## TIMM44 (Mitochondrial import inner membrane translocase subunit TIM44) in Sus scrofa

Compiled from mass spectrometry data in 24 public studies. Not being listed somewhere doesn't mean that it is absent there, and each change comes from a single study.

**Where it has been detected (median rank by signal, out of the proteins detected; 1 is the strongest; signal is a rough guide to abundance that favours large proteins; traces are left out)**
- left ventricle  rank 350 of 5000 (1 study)
- anterior pituitary cells  rank 400 of 6400 (1 study)
- right ventricle  rank 390 of 5000 (1 study)
- left atrium  rank 440 of 5200 (1 study)
- right atrium  rank 450 of 5200 (1 study)
- skeletal muscle  rank 410 of 3000 (1 study)
- kidney  rank 500 of 3300 (1 study)
- granulosa cells  rank 610 of 3700 (2 studies, 420 to 800)
- heart  rank 400 of 1400 (1 study)
- heart left ventricle  rank 540 of 2400 (2 studies, 500 to 580)
- pancreatic ductal organoids  rank 1300 of 8300 (1 study)
- longissimus dorsi muscle  rank 1100 of 5100 (1 study)
- endometrium  rank 1400 of 5100 (1 study)
- cerebral cortex  rank 1400 of 4600 (1 study)
- duodenum  rank 1300 of 3500 (1 study)
- heart  rank 1000 of 2400 (1 study)
- liver  rank 1700 of 5600 (1 study)
- distal colon  rank 1300 of 3200 (1 study)
- caudate nucleus  rank 1700 of 5100 (1 study)
- sperm  rank 1100 of 1700 (1 study)
- jejunum  rank 1600 of 3500 (1 study)
- pituitary gland  rank 2300 of 6400 (1 study)
- ileum  rank 1700 of 3300 (1 study)
- cecum  rank 1900 of 3500 (1 study)
- peripheral blood mononuclear cells  rank 1800 of 2800 (1 study)
- lung  rank 2800 of 6100 (1 study)
- proximal colon  rank 2100 of 3500 (1 study)
- pancreas  rank 3500 of 6500 (2 studies, 2400 to 4700)
- lung  rank 3100 of 4600 (1 study)

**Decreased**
- 360 days vs 60 days of age [backfat of Ningxiang barrow pigs]: 1.4x (n=3)
- 6 months vs 0 months old, large-body Lijiang pigs [longissimus dorsi muscle of large-body Lijiang pigs]: 1.7x (n=3)
- 6 months vs 0 months old, small-body Lijiang pigs [longissimus dorsi muscle of small-body Lijiang pigs]: 2.4x (n=3)